# 4-Methylhexanoylglycine

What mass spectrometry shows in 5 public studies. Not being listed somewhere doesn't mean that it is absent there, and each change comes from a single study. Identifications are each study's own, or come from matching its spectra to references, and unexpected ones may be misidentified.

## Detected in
- blood serum (Mus musculus)  3 studies
- urine (Homo sapiens)  1 study
- blood plasma (Mus musculus)  1 study
- blood plasma (Mus musculus with Plasmodium chabaudi)  1 study

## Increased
- offspring high-fat diet vs control diet, mothers on control diet [serum of adult male C57BL/6J mice]: 1.6-fold (n=7)